ZNF711 (Zinc finger protein 711), Homo sapiens

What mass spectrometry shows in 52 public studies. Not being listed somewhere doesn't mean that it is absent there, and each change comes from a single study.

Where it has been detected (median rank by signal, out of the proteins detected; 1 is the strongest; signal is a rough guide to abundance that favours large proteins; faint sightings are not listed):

  SW620 cells	#2600 of 7200 (1 study)
  T-REx-293 cells	#2700 of 7100 (2 studies, 2200 to 3200)
  HEK293 cells	#3200 of 6900 (16 studies, middle half 2600 to 4500)
  HAP1 cells	#3600 of 7200 (2 studies, 3400 to 3700)
  Jurkat cells	#4000 of 7500 (1 study)
  Flp-In T-REx 293 cells	#4400 of 8300 (1 study)
  T-ALL cells	#4200 of 7500 (1 study)
  HEK293 Flp-In cells	#4900 of 8400 (1 study)
  iPSC-derived neuronal cells	#5000 of 7600 (1 study)
  iPSC-derived neural cells	#5200 of 8300 (1 study)
  SEM cells	#5500 of 8100 (1 study)
  SK-MEL-28 cells	#6400 of 11000 (1 study)
  Merkel cell carcinoma xenograft tumor (Homo sapiens with Mus musculus)	#6600 of 11000 (1 study)
  D283 Med cells	#6600 of 9600 (1 study)

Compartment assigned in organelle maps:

  nucleoplasm	HEK293 cells
  nucleus	HEK293 cells

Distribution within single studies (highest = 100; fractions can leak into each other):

  HCC1187 cells 100, LCC2 cells 35, HCC1569 cells 33, SK-BR-3 cells 21, down to BT-549 cells 18
  HCC1599 cells 100, MDA-MB-453 cells 57, SUM185PE cells 17, BT-549 cells 6, down to HCC2157 cells 4
  PF-382 cells 100, MOLT-3 cells 95, P12-ICHIKAWA cells 89, MOLT-4 cells 85, down to Kasumi-10 cells 14
  fractions of HEK293T cells: microsomes 100, REEP5-positive ER membrane vesicles 54, whole 34
  fractions of HEK293T cells: microsomes 100, whole 46, SEC61b-positive ER membrane vesicles 38

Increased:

  CB039 (24 h) vs DMSO — human HCT-116 colon cancer cells — 1.5× (n=4)
  MG132 vs untreated, in wild type — mitochondria isolated from human HEK293 cells — 6.3× (n=3)
  MG132 vs untreated, in wild type — human HEK293 cells — 3.1× (n=3)
  MG132 vs untreated, in Tim8b knockout — human HEK293 cells — 3× (n=3)
  MLN4924 (2 µM, 24 h) vs DMSO — human HEK293T cells — 1.7× (n=3)
  FBXO31 D334N vs wild-type FBXO31, both induced with Shield-1 for 12 h — FBXO31-knockout human HEK293T cells carrying Shield-1-inducible DD-FLAG-FBXO31 — 1.3× (n=3)
  MG132 vs DMSO in complete medium — human HEK293T cells — 1.7× (n=4)
  MLN4924 vs DMSO in cysteine-free medium — human HEK293T cells — 1.5× (n=4)
  squamous cell carcinoma vs adenocarcinoma — early-stage non-small cell lung cancer tumours — 1.5× (n=32)
  large cell carcinoma vs adenocarcinoma — early-stage non-small cell lung cancer tumours — 1.4× (n=22)
  large cell neuroendocrine carcinoma vs adenocarcinoma — early-stage non-small cell lung cancer tumours — 4× (n=10)
  SW620 vs SW480 cells — human SW620 colorectal adenocarcinoma cells vs human SW480 colorectal adenocarcinoma cells — 1.3× (n=3)

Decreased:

  doxycycline induction of GFP-TDP-43 wild type vs uninduced — human HEK-293 cells with a doxycycline-inducible GFP-TDP-43 wild type transgene — 2.1× (n=4)
  BI03058451 (1 µM, 24 h) vs DMSO — human HEK293 cells — 2.1× (n=3)
  cycloheximide (100 µg/ml, 24 h) vs DMSO — human HEK293 cells — 2× (n=3)
  CC-885 (1 µM, 24 h) vs DMSO — human HEK293 cells — 2× (n=3)
  COX6B1 knockout vs wild type — human HEK293 cells — 2.8× (n=3)
  ATP5F1B knockout vs wild type — human HEK293 cells — 2.2× (n=3)
  SDHA knockout vs control — human HEK293 cells — 2.6× (n=3)
  hypoxia (1% O2, 1 week) vs normoxia (21% O2) — human HEK293 wild-type cells — 6.3× (n=3)
  compound T (48 h) vs DMSO — human PC3 cells — 1.7× (n=3)
  VZV infection (22 h) vs uninfected — human SK-N-BE2 neuroblastoma cells — quantified only in uninfected (n=4)
  VZV infection (30 h) vs uninfected — human SK-N-BE2 neuroblastoma cells — quantified only in uninfected (n=4)

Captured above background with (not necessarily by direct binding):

  ZCCHC4-GFP pull-down vs GFP alone — anti-GFP pull-downs from human HEK293 cells expressing ZCCHC4-GFP vs anti-GFP pull-downs from human HEK293 cells expressing GFP — quantified only in ZCCHC4-GFP (n=6)
  full-length RNPS1-UltraID vs NLS-UltraID control — streptavidin pull-downs of biotinylated proteins from human HEK293 Flp-In T-REx cells expressing Myc-UltraID constructs — 13× (n=4)
  eGFP-FAN1 pull-down vs parental cells without GFP-FAN1 — GFP-Trap pull-downs from nuclear-enriched extracts of human HEK293 Flp-In T-REx cells — quantified only in eGFP-FAN1 bait (n=4)
  anti-SUMO2/3 IP vs control IgG IP, in wild-type cells — immunoprecipitates from human U2OS cells — quantified only in WT SUMO2/3 IP (n=3)
  anti-SUMO2/3 IP vs control IgG IP, in SENP3 knockout cells — immunoprecipitates from human U2OS cells — quantified only in KO SUMO2/3 IP (n=3)

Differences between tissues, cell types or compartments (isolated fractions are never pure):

  nucleus vs cytoplasm in mock-infected cells — Homo sapiens cultured cells — 28× higher (n=4)
  microsomes vs cell lysate — human HEK293T cells expressing cleavable epitope-tagged REEP5 — 2.7× higher (n=3)
  microsomes vs cell lysate — human HEK293T cells expressing cleavable epitope-tagged SEC61b — 1.8× higher (n=3)

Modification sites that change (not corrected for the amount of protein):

  S459 phosphorylation (Q9Y462): 30 min anti-IgM stimulation vs unstimulated, both with DMSO solvent — human BL-2 Burkitt lymphoma cells — 2× lower (n=2)
  S459 phosphorylation (Q9Y462): vvDD-IL2 vaccinia virus infection vs mock — human PANC-1 pancreatic carcinoma cells — 1.6× higher (n=4)
  S459 phosphorylation (Q9Y462): 4 days vs 0 min of differentiation — human pluripotent stem cells differentiating into cerebral organoids — 1.6× higher (n=4)
  S459 phosphorylation (Q9Y462): 8 days vs 0 min of differentiation — human pluripotent stem cells differentiating into cerebral organoids — 2.4× higher (n=4)
  T221 phosphorylation (Q9Y462): 30 min anti-IgM stimulation vs unstimulated, both with DMSO solvent — human BL-2 Burkitt lymphoma cells — 1.6× lower (n=2)
  T221 phosphorylation (Q9Y462): 4 days vs 0 min of differentiation — human pluripotent stem cells differentiating into cerebral organoids — 1.4× higher (n=4)
  T221 phosphorylation (Q9Y462): 8 days vs 0 min of differentiation — human pluripotent stem cells differentiating into cerebral organoids — 2× higher (n=4)